DDX6 (RNA helicase), Felis catus

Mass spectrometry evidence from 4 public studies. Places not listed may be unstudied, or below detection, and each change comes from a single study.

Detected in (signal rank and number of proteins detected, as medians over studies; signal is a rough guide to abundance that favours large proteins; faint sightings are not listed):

- oocytes  #230 of 3200 (1 study)
- renal medulla  #960 of 2400 (1 study)
- brain  #740 of 1300 (1 study)
- connective tissue  #1000 of 1800 (1 study)
- skeletal muscle  #1100 of 2100 (1 study)
- renal cortex  #1300 of 2600 (1 study)